# NCR1, NPC intracellular sterol transporter 1-related protein 1, Saccharomyces cerevisiae

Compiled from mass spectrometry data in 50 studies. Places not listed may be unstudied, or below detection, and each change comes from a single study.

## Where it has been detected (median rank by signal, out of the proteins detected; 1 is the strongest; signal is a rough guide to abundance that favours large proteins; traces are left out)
- colonies	#1000 of 2500 (1 study)
- cultured cells	#1600 of 3700 (38 studies, middle half 1000 to 2100)
- meiotic cells	#1600 of 2600 (1 study)

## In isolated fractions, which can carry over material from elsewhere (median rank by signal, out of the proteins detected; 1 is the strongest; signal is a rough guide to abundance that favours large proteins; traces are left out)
- cultured cells, vacuolar membrane	#29 of 2600 (1 study)
- cultured cells, vacuoles	#230 of 1600 (4 studies, 130 to 440)
- cultured cells, 6,000 g pellet	#440 of 4000 (1 study)
- cultured cells, ER membranes, Elo3 immunoisolation	#330 of 2100 (1 study)
- cultured cells, cytosol	#370 of 2600 (1 study)
- cultured cells, ER membranes, Rtn1 immunoisolation	#350 of 2300 (1 study)
- cultured cells, 12,000 g pellet	#530 of 3600 (1 study)
- cultured cells, 24,000 g pellet	#710 of 3400 (1 study)
- cultured cells, 3,000 g pellet	#790 of 3900 (1 study)
- cultured cells, 1,000 g pellet	#880 of 3900 (1 study)

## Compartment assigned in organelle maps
- vacuole	yeast cells

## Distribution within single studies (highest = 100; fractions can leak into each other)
- fractions of cultured cells: ER membranes, Rtn1 immunoisolation 100, carbonate-washed membranes 70, crude membranes 32, whole 16
- fractions of cultured cells: 50 kDa filter retentate 100, 100 kDa filter retentate 73, 30 kDa filter retentate 33
- fractions of cultured cells: cytosol 100, 6,000 g pellet 98, 12,000 g pellet 62, 3,000 g pellet 56, down to 78,000 g pellet 5

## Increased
- tunicamycin (4 h) vs untreated, in wild-type Saccharomyces cerevisiae cells grown in SCD medium: 2.1x (n=4)
- rpn4 deletion vs wild type, both untreated, in wild-type Saccharomyces cerevisiae cells grown in SCD medium: 1.7x (n=4)
- 10 h vs 0 h in sporulation medium, in diploid SK1 budding yeast cells: 2.4x (n=3)
- heat stress (39 C) vs unstressed, in formaldehyde cross-linked total lysate (low-speed clarified) of Saccharomyces cerevisiae cells expressing Myc-tagged Tpk3: 1.7x (n=3)
- 8 mM DTT (2 h) vs untreated, in whole-cell homogenate of Saccharomyces cerevisiae (strain SSY122) cells grown in SCD medium: 12x (n=3)
- 2 ug/ml tunicamycin (3 h) vs untreated, in whole-cell homogenate of Saccharomyces cerevisiae (strain SSY122) cells grown in SCD medium: 8.2x (n=3)

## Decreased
- Hsf1 depletion with Msn2/Msn4 deletion vs control strain, at 37 °C for 30 min, in Saccharomyces cerevisiae anchor-away strain cells: 1.7x (n=3)
- 2 h recovery vs YPE growth, wild type, in Saccharomyces cerevisiae cells: 1.6x (n=3)
- rrp6 deletion vs wild type, both naive, in Saccharomyces cerevisiae BY4741 rrp6 deletion cells vs Saccharomyces cerevisiae BY4741 wild-type cells: 2.7x (n=4)

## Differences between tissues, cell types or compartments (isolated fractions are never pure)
- Elo3-isolated ER membranes vs whole cell lysate, in Saccharomyces cerevisiae cells expressing Elo3 bait grown in SCD complete medium: 14x higher (n=3)
- Rtn1-isolated ER membranes vs whole cell lysate, in Saccharomyces cerevisiae cells expressing Rtn1 bait grown in SCD complete medium: 12x higher (n=3)